**Whole-cell proteome of vehicle-treated cultured human cells (1 to 246 of 5419)**

Lysates of cultured human cells treated with DMSO vehicle were analysed by quantitative proteomics. They serve as the control for treatment with a METTL3 inhibitor, which blocks the enzyme that writes N6-methyladenosine marks on mRNA.

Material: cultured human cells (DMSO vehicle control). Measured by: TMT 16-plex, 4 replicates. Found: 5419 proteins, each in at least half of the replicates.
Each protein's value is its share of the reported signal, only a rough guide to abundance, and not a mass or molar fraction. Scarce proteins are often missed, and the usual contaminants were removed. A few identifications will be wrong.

| rank | gene name | protein id | protein name | amount (%) |
| --- | --- | --- | --- | --- |
| 1 | VIM | P08670 | Vimentin | 5.7 |
| 2 | ACTB | P60709 | Actin, cytoplasmic 1 | 2.2 |
| 3 | ACTG1 | P63261 | Actin, cytoplasmic 2 | 2.2 |
| 4 | EEF1A1 | P68104 | Elongation factor 1-alpha 1 | 1.1 |
| 5 | ANXA2 | P07355 | Annexin A2 | 1.1 |
| 6 | PLEC | Q15149 | Plectin | 1 |
| 7 | ACTBL2 | Q562R1 | Beta-actin-like protein 2 | 0.91 |
| 8 | GAPDH | P04406 | Glyceraldehyde-3-phosphate dehydrogenase | 0.89 |
| 9 | HNRNPA2B1 | P22626 | Heterogeneous nuclear ribonucleoproteins A2/B1 | 0.83 |
| 10 | HSPA5 | P11021 | Endoplasmic reticulum chaperone BiP | 0.78 |
| 11 | EEF1A2 | Q05639 | Elongation factor 1-alpha 2 | 0.7 |
| 12 | HSPA8 | P11142 | Heat shock cognate 71 kDa protein | 0.7 |
| 13 | POTEF | A5A3E0 | POTE ankyrin domain family member F | 0.67 |
| 14 | PKM | P14618 | Pyruvate kinase PKM | 0.62 |
| 15 | SLC25A5 | P05141 | ADP/ATP translocase 2 | 0.58 |
| 16 | KRT8 | P05787 | Keratin, type II cytoskeletal 8 | 0.56 |
| 17 | HSPD1 | P10809 | 60 kDa heat shock protein, mitochondrial | 0.55 |
| 18 | FLNA | P21333 | Filamin-A | 0.49 |
| 19 | HSP90AB1 | P08238 | Heat shock protein HSP 90-beta | 0.49 |
| 20 | HSPA9 | P38646 | Stress-70 protein, mitochondrial | 0.48 |
| 21 | FLNB | O75369 | Filamin-B | 0.48 |
| 22 | LMNA | P02545 | Prelamin-A/C | 0.48 |
| 23 | AHNAK | Q09666 | Neuroblast differentiation-associated protein AHNAK | 0.46 |
| 24 | HSPA2 | P54652 | Heat shock-related 70 kDa protein 2 | 0.46 |
| 25 | POTEJ | P0CG39 | POTE ankyrin domain family member J | 0.44 |
| 26 | POTEI | P0CG38 | POTE ankyrin domain family member I | 0.44 |
| 27 | KRT18 | P05783 | Keratin, type I cytoskeletal 18 | 0.44 |
| 28 | TUBB | P07437 | Tubulin beta chain | 0.43 |
| 29 | TUBA1A | Q71U36 | Tubulin alpha-1A chain | 0.42 |
| 30 | TUBA1C | Q9BQE3 | Tubulin alpha-1C chain | 0.41 |
| 31 | HSP90AA1 | P07900 | Heat shock protein HSP 90-alpha | 0.41 |
| 32 | TUBB4B | P68371 | Tubulin beta-4B chain | 0.4 |
| 33 | SLC25A6 | P12236 | ADP/ATP translocase 3 | 0.4 |
| 34 | TUBB2A | Q13885 | Tubulin beta-2A chain | 0.39 |
| 35 | P4HB | P07237 | Protein disulfide-isomerase | 0.38 |
| 36 | ENO1 | P06733 | Alpha-enolase | 0.38 |
| 37 | MYOF | Q9NZM1 | Myoferlin | 0.38 |
| 38 | PPIA | P62937 | Peptidyl-prolyl cis-trans isomerase A | 0.38 |
| 39 | HSP90B1 | P14625 | Endoplasmin | 0.37 |
| 40 | KRT7 | P08729 | Keratin, type II cytoskeletal 7 | 0.36 |
| 41 | NPM1 | P06748 | Nucleophosmin | 0.36 |
| 42 | CALR | P27797 | Calreticulin | 0.35 |
| 43 | HSPA1A | P0DMV8 | Heat shock 70 kDa protein 1A | 0.35 |
| 44 | CLTC | Q00610 | Clathrin heavy chain 1 | 0.34 |
| 45 | SLC25A3 | Q00325 | Solute carrier family 25 member 3 | 0.33 |
| 46 | SLC25A4 | P12235 | ADP/ATP translocase 1 | 0.33 |
| 47 | HSPE1 | P61604 | 10 kDa heat shock protein, mitochondrial | 0.32 |
| 48 | HNRNPA1 | P09651 | Heterogeneous nuclear ribonucleoprotein A1 | 0.31 |
| 49 | HSPA1L | P34931 | Heat shock 70 kDa protein 1-like | 0.31 |
| 50 | ATP5F1A | P25705 | ATP synthase F(1) complex subunit alpha, mitochondrial | 0.31 |
| 51 | CTSD | P07339 | Cathepsin D | 0.3 |
| 52 | LGALS1 | P09382 | Galectin-1 | 0.3 |
| 53 | TUBA4A | P68366 | Tubulin alpha-4A chain | 0.3 |
| 54 | PDIA3 | P30101 | Protein disulfide-isomerase A3 | 0.29 |
| 55 | KRT19 | P08727 | Keratin, type I cytoskeletal 19 | 0.29 |
| 56 | POTEKP | Q9BYX7 | Putative beta-actin-like protein 3 | 0.29 |
| 57 | RBMX | P38159 | RNA-binding motif protein, X chromosome | 0.29 |
| 58 | VDAC1 | P21796 | Non-selective voltage-gated ion channel VDAC1 | 0.29 |
| 59 | ANXA6 | P08133 | Annexin A6 | 0.28 |
| 60 | TUBB3 | Q13509 | Tubulin beta-3 chain | 0.28 |
| 61 | PRDX1 | Q06830 | Peroxiredoxin-1 | 0.28 |
| 62 | NCL | P19338 | Nucleolin | 0.27 |
| 63 | MYH9 | P35579 | Myosin-9 | 0.26 |
| 64 | MSN | P26038 | Moesin | 0.25 |
| 65 | EEF1G | P26641 | Elongation factor 1-gamma | 0.25 |
| 66 | ANXA5 | P08758 | Annexin A5 | 0.25 |
| 67 | FLNC | Q14315 | Filamin-C | 0.24 |
| 68 | RBMXL1 | Q96E39 | RNA binding motif protein, X-linked-like-1 | 0.23 |
| 69 | CANX | P27824 | Calnexin | 0.23 |
| 70 | HNRNPA1L3 | A0A2R8Y4L2 | Heterogeneous nuclear ribonucleoprotein A1-like 3 | 0.23 |
| 71 | HNRNPA1L2 | Q32P51 | Heterogeneous nuclear ribonucleoprotein A1-like 2 | 0.22 |
| 72 | ALDOA | P04075 | Fructose-bisphosphate aldolase A | 0.22 |
| 73 | ACTN4 | O43707 | Alpha-actinin-4 | 0.21 |
| 74 | TUBB8 | Q3ZCM7 | Tubulin beta-8 chain | 0.21 |
| 75 | ANXA1 | P04083 | Annexin A1 | 0.2 |
| 76 | S100A6 | P06703 | Protein S100-A6 | 0.2 |
| 77 | LRPPRC | P42704 | Leucine-rich PPR motif-containing protein, mitochondrial | 0.2 |
| 78 | RAB1A | P62820 | Ras-related protein Rab-1A | 0.2 |
| 79 | HK1 | P19367 | Hexokinase-1 | 0.19 |
| 80 | HSP90AB3P | Q58FF7 | Putative heat shock protein HSP 90-beta-3 | 0.19 |
| 81 | PPIB | P23284 | Peptidyl-prolyl cis-trans isomerase B | 0.19 |
| 82 | SPTAN1 | Q13813 | Spectrin alpha chain, non-erythrocytic 1 | 0.19 |
| 83 | MDH2 | P40926 | Malate dehydrogenase, mitochondrial | 0.19 |
| 84 | SPTBN1 | Q01082 | Spectrin beta chain, non-erythrocytic 1 | 0.19 |
| 85 | DYNC1H1 | Q14204 | Cytoplasmic dynein 1 heavy chain 1 | 0.19 |
| 86 | HNRNPK | P61978 | Heterogeneous nuclear ribonucleoprotein K | 0.19 |
| 87 | H2BC13 | Q99880 | Histone H2B type 1-L | 0.19 |
| 88 | RAB1B | Q9H0U4 | Ras-related protein Rab-1B | 0.18 |
| 89 | EZR | P15311 | Ezrin | 0.18 |
| 90 | TRAP1 | Q12931 | Heat shock protein 75 kDa, mitochondrial | 0.18 |
| 91 | LDHA | P00338 | L-lactate dehydrogenase A chain | 0.18 |
| 92 | ACTN1 | P12814 | Alpha-actinin-1 | 0.18 |
| 93 | ATP5F1B | P06576 | ATP synthase F(1) complex subunit beta, mitochondrial | 0.17 |
| 94 | YWHAE | P62258 | 14-3-3 protein epsilon | 0.17 |
| 95 | XRCC6 | P12956 | X-ray repair cross-complementing protein 6 | 0.17 |
| 96 | EEF2 | P13639 | Elongation factor 2 | 0.17 |
| 97 | PRKDC | P78527 | DNA-dependent protein kinase catalytic subunit | 0.17 |
| 98 | ATP1A1 | P05023 | Sodium/potassium-transporting ATPase subunit alpha-1 | 0.17 |
| 99 | VCP | P55072 | Transitional endoplasmic reticulum ATPase | 0.17 |
| 100 | SHMT2 | P34897 | Serine hydroxymethyltransferase, mitochondrial | 0.16 |
| 101 | HNRNPC | P07910 | Heterogeneous nuclear ribonucleoproteins C1/C2 | 0.16 |
| 102 | GANAB | Q14697 | Neutral alpha-glucosidase AB | 0.16 |
| 103 | SYNCRIP | O60506 | Heterogeneous nuclear ribonucleoprotein Q | 0.15 |
| 104 | SFPQ | P23246 | Splicing factor, proline- and glutamine-rich | 0.15 |
| 105 | HNRNPU | Q00839 | Heterogeneous nuclear ribonucleoprotein U | 0.15 |
| 106 | PFN1 | P07737 | Profilin-1 | 0.15 |
| 107 | DDX39A | O00148 | ATP-dependent RNA helicase DDX39A | 0.15 |
| 108 | DDX39B | Q13838 | Spliceosome RNA helicase DDX39B | 0.15 |
| 109 | RPS9 | P46781 | Small ribosomal subunit protein uS4 | 0.15 |
| 110 | HNRNPM | P52272 | Heterogeneous nuclear ribonucleoprotein M | 0.14 |
| 111 | NME2 | P22392 | Nucleoside diphosphate kinase B | 0.14 |
| 112 | YWHAZ | P63104 | 14-3-3 protein zeta/delta | 0.14 |
| 113 | BCAP31 | P51572 | B-cell receptor-associated protein 31 | 0.14 |
| 114 | EIF4A1 | P60842 | Eukaryotic initiation factor 4A-I | 0.14 |
| 115 | SRSF7 | Q16629 | Serine/arginine-rich splicing factor 7 | 0.13 |
| 116 | RPS27A | P62979 | Ubiquitin-ribosomal protein eS31 fusion protein | 0.13 |
| 117 | HNRNPR | O43390 | Heterogeneous nuclear ribonucleoprotein R | 0.13 |
| 118 | TUBB6 | Q9BUF5 | Tubulin beta-6 chain | 0.13 |
| 119 | HYOU1 | Q9Y4L1 | Hypoxia up-regulated protein 1 | 0.13 |
| 120 | RAB8A | P61006 | Ras-related protein Rab-8A | 0.13 |
| 121 | H4C1 | P62805 | Histone H4 | 0.13 |
| 122 | TLN1 | Q9Y490 | Talin-1 | 0.13 |
| 123 | SRSF3 | P84103 | Serine/arginine-rich splicing factor 3 | 0.13 |
| 124 | RAB10 | P61026 | Ras-related protein Rab-10 | 0.13 |
| 125 | YWHAB | P31946 | 14-3-3 protein beta/alpha | 0.12 |
| 126 | CKAP4 | Q07065 | Cytoskeleton-associated protein 4 | 0.12 |
| 127 | RAB8B | Q92930 | Ras-related protein Rab-8B | 0.12 |
| 128 | VDAC3 | Q9Y277 | Non-selective voltage-gated ion channel VDAC3 | 0.12 |
| 129 | CCT8 | P50990 | T-complex protein 1 subunit theta | 0.12 |
| 130 | YWHAQ | P27348 | 14-3-3 protein theta | 0.12 |
| 131 | RRBP1 | Q9P2E9 | Ribosome-binding protein 1 | 0.12 |
| 132 | PHB2 | Q99623 | Prohibitin-2 | 0.12 |
| 133 | KTN1 | Q86UP2 | Kinectin | 0.12 |
| 134 | H3-3A | P84243 | Histone H3.3 | 0.12 |
| 135 | PGK1 | P00558 | Phosphoglycerate kinase 1 | 0.12 |
| 136 | RAB35 | Q15286 | Ras-related protein Rab-35 | 0.12 |
| 137 | ITGB1 | P05556 | Integrin beta-1 | 0.11 |
| 138 | RPS12 | P25398 | Small ribosomal subunit protein eS12 | 0.11 |
| 139 | PDIA4 | P13667 | Protein disulfide-isomerase A4 | 0.11 |
| 140 | ATP2A2 | P16615 | Sarcoplasmic/endoplasmic reticulum calcium ATPase 2 | 0.11 |
| 141 | RAB13 | P51153 | Ras-related protein Rab-13 | 0.11 |
| 142 | TUFM | P49411 | Elongation factor Tu, mitochondrial | 0.11 |
| 143 | NME1 | P15531 | Nucleoside diphosphate kinase A | 0.11 |
| 144 | PRDX4 | Q13162 | Peroxiredoxin-4 | 0.11 |
| 145 | YWHAG | P61981 | 14-3-3 protein gamma | 0.11 |
| 146 | CCT3 | P49368 | T-complex protein 1 subunit gamma | 0.11 |
| 147 | CALU | O43852 | Calumenin | 0.11 |
| 148 | GDI2 | P50395 | Rab GDP dissociation inhibitor beta | 0.11 |
| 149 | MATR3 | P43243 | Matrin-3 | 0.11 |
| 150 | HNRNPA3 | P51991 | Heterogeneous nuclear ribonucleoprotein A3 | 0.11 |
| 151 | PHB1 | P35232 | Prohibitin 1 | 0.11 |
| 152 | NONO | Q15233 | Non-POU domain-containing octamer-binding protein | 0.1 |
| 153 | PRDX2 | P32119 | Peroxiredoxin-2 | 0.1 |
| 154 | LMNB1 | P20700 | Lamin-B1 | 0.1 |
| 155 | KHSRP | Q92945 | Far upstream element-binding protein 2 | 0.1 |
| 156 | PRDX3 | P30048 | Thioredoxin-dependent peroxide reductase, mitochondrial | 0.1 |
| 157 | RDX | P35241 | Radixin | 0.1 |
| 158 | DDOST | P39656 | Dolichyl-diphosphooligosaccharide--protein glycosyltransferase 48 kDa subunit | 0.1 |
| 159 | VCL | P18206 | Vinculin | 0.099 |
| 160 | RPS3 | P23396 | Small ribosomal subunit protein uS3 | 0.099 |
| 161 | PC | P11498 | Pyruvate carboxylase, mitochondrial | 0.098 |
| 162 | ILF3 | Q12906 | Interleukin enhancer-binding factor 3 | 0.098 |
| 163 | STIP1 | P31948 | Stress-induced-phosphoprotein 1 | 0.097 |
| 164 | HSPA4 | P34932 | Heat shock 70 kDa protein 4 | 0.096 |
| 165 | RAB11B | Q15907 | Ras-related protein Rab-11B | 0.096 |
| 166 | RPS7 | P62081 | Small ribosomal subunit protein eS7 | 0.096 |
| 167 | FASN | P49327 | Fatty acid synthase | 0.096 |
| 168 | SERPINH1 | P50454 | Serpin H1 | 0.096 |
| 169 | SFN | P31947 | 14-3-3 protein sigma | 0.096 |
| 170 | PRKCSH | P14314 | Glucosidase 2 subunit beta | 0.096 |
| 171 | TUBB1 | Q9H4B7 | Tubulin beta-1 chain | 0.094 |
| 172 | AKR1B1 | P15121 | Aldo-keto reductase family 1 member B1 | 0.094 |
| 173 | YWHAH | Q04917 | 14-3-3 protein eta | 0.094 |
| 174 | HNRNPDL | O14979 | Heterogeneous nuclear ribonucleoprotein D-like | 0.093 |
| 175 | HADHA | P40939 | Trifunctional enzyme subunit alpha, mitochondrial | 0.092 |
| 176 | GOT2 | P00505 | Aspartate aminotransferase, mitochondrial | 0.092 |
| 177 | LDHB | P07195 | L-lactate dehydrogenase B chain | 0.091 |
| 178 | GARS1 | P41250 | Glycine--tRNA ligase | 0.091 |
| 179 | RPS4X | P62701 | Small ribosomal subunit protein eS4, X isoform | 0.091 |
| 180 | TPM4 | P67936 | Tropomyosin alpha-4 chain | 0.091 |
| 181 | ITGA3 | P26006 | Integrin alpha-3 | 0.091 |
| 182 | CCT4 | P50991 | T-complex protein 1 subunit delta | 0.089 |
| 183 | RPN1 | P04843 | Dolichyl-diphosphooligosaccharide--protein glycosyltransferase subunit 1 | 0.088 |
| 184 | DDX5 | P17844 | Probable ATP-dependent RNA helicase DDX5 | 0.088 |
| 185 | CALM1 | P0DP23 | Calmodulin-1 | 0.087 |
| 186 | TCP1 | P17987 | T-complex protein 1 subunit alpha | 0.087 |
| 187 | TFRC | P02786 | Transferrin receptor protein 1 | 0.087 |
| 188 | LRRC59 | Q96AG4 | Leucine-rich repeat-containing protein 59 | 0.087 |
| 189 | CFL1 | P23528 | Cofilin-1 | 0.086 |
| 190 | TECR | Q9NZ01 | Very-long-chain enoyl-CoA reductase | 0.086 |
| 191 | GAPDHS | O14556 | Glyceraldehyde-3-phosphate dehydrogenase, testis-specific | 0.086 |
| 192 | TKT | P29401 | Transketolase | 0.084 |
| 193 | IQGAP1 | P46940 | Ras GTPase-activating-like protein IQGAP1 | 0.084 |
| 194 | NAMPT | P43490 | Nicotinamide phosphoribosyltransferase | 0.083 |
| 195 | SND1 | Q7KZF4 | Staphylococcal nuclease domain-containing protein 1 | 0.083 |
| 196 | RACK1 | P63244 | Small ribosomal subunit protein RACK1 | 0.083 |
| 197 | EIF4A2 | Q14240 | Eukaryotic initiation factor 4A-II | 0.083 |
| 198 | HNRNPH1 | P31943 | Heterogeneous nuclear ribonucleoprotein H | 0.082 |
| 199 | C1QBP | Q07021 | Complement component 1 Q subcomponent-binding protein, mitochondrial | 0.082 |
| 200 | LMNB2 | Q03252 | Lamin-B2 | 0.081 |
| 201 | CLIC1 | O00299 | Chloride intracellular channel protein 1 | 0.081 |
| 202 | VDAC2 | P45880 | Non-selective voltage-gated ion channel VDAC2 | 0.081 |
| 203 | TARS1 | P26639 | Threonine--tRNA ligase 1, cytoplasmic | 0.08 |
| 204 | WDR1 | O75083 | WD repeat-containing protein 1 | 0.079 |
| 205 | HNRNPL | P14866 | Heterogeneous nuclear ribonucleoprotein L | 0.078 |
| 206 | HNRNPH3 | P31942 | Heterogeneous nuclear ribonucleoprotein H3 | 0.078 |
| 207 | H2AC11 | P0C0S8 | Histone H2A type 1 | 0.078 |
| 208 | CD44 | P16070 | CD44 antigen | 0.078 |
| 209 | RPS3A | P61247 | Small ribosomal subunit protein eS1 | 0.077 |
| 210 | TPM3 | P06753 | Tropomyosin alpha-3 chain | 0.077 |
| 211 | EIF3A | Q14152 | Eukaryotic translation initiation factor 3 subunit A | 0.075 |
| 212 | RPS19 | P39019 | Small ribosomal subunit protein eS19 | 0.075 |
| 213 | RPL5 | P46777 | Large ribosomal subunit protein uL18 | 0.075 |
| 214 | RPL4 | P36578 | Large ribosomal subunit protein uL4 | 0.075 |
| 215 | CSE1L | P55060 | Exportin-2 | 0.075 |
| 216 | PRPH | P41219 | Peripherin | 0.074 |
| 217 | CCT7 | Q99832 | T-complex protein 1 subunit eta | 0.074 |
| 218 | G6PD | P11413 | Glucose-6-phosphate 1-dehydrogenase | 0.074 |
| 219 | PSMD2 | Q13200 | 26S proteasome non-ATPase regulatory subunit 2 | 0.073 |
| 220 | RPL8 | P62917 | Large ribosomal subunit protein uL2 | 0.072 |
| 221 | ALDOC | P09972 | Fructose-bisphosphate aldolase C | 0.072 |
| 222 | OGDH | Q02218 | 2-oxoglutarate dehydrogenase complex component E1 | 0.072 |
| 223 | DLD | P09622 | Dihydrolipoyl dehydrogenase, mitochondrial | 0.072 |
| 224 | MTHFD1 | P11586 | C-1-tetrahydrofolate synthase, cytoplasmic | 0.072 |
| 225 | RAC2 | P15153 | Ras-related C3 botulinum toxin substrate 2 | 0.071 |
| 226 | SF3B3 | Q15393 | Splicing factor 3B subunit 3 | 0.07 |
| 227 | IGF2R | P11717 | Cation-independent mannose-6-phosphate receptor | 0.07 |
| 228 | MTHFD1L | Q6UB35 | Monofunctional C1-tetrahydrofolate synthase, mitochondrial | 0.07 |
| 229 | PABPC1 | P11940 | Polyadenylate-binding protein 1 | 0.07 |
| 230 | ITGA2 | P17301 | Integrin alpha-2 | 0.07 |
| 231 | ECHS1 | P30084 | Enoyl-CoA hydratase, mitochondrial | 0.07 |
| 232 | TPI1 | P60174 | Triosephosphate isomerase | 0.07 |
| 233 | TMED10 | P49755 | Transmembrane emp24 domain-containing protein 10 | 0.069 |
| 234 | RARS1 | P54136 | Arginine--tRNA ligase, cytoplasmic | 0.069 |
| 235 | FH | P07954 | Fumarate hydratase, mitochondrial | 0.069 |
| 236 | EIF5A | P63241 | Eukaryotic translation initiation factor 5A-1 | 0.069 |
| 237 | PSMC1 | P62191 | 26S proteasome regulatory subunit 4 | 0.068 |
| 238 | CS | O75390 | Citrate synthase, mitochondrial | 0.068 |
| 239 | ACO2 | Q99798 | Aconitate hydratase, mitochondrial | 0.068 |
| 240 | EPHA2 | P29317 | Ephrin type-A receptor 2 | 0.067 |
| 241 | IMMT | Q16891 | MICOS complex subunit MIC60 | 0.067 |
| 242 | MYH10 | P35580 | Myosin-10 | 0.067 |
| 243 | CAV1 | Q03135 | Caveolin-1 | 0.066 |
| 244 | S100A10 | P60903 | Protein S100-A10 | 0.066 |
| 245 | RPN2 | P04844 | Dolichyl-diphosphooligosaccharide--protein glycosyltransferase subunit 2 | 0.066 |
| 246 | HK2 | P52789 | Hexokinase-2 | 0.065 |

Besides vimentin, the cells contain abundant simple-epithelial keratins KRT8, KRT18 and KRT7, so they are epithelial in origin. The rest of the top is the usual mix of cytoskeleton, glycolytic enzymes and chaperones.